TPM2 – Tropomyosin 2, Macaca fascicularis [G7PS00]

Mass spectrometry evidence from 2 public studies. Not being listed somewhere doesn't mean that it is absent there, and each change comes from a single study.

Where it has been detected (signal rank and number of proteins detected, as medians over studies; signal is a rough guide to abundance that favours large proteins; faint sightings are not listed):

- spinal cord  no. 1500 of 5200 (1 study)
- cerebral cortex  no. 2300 of 5300 (1 study)
- liver  no. 2500 of 4300 (1 study)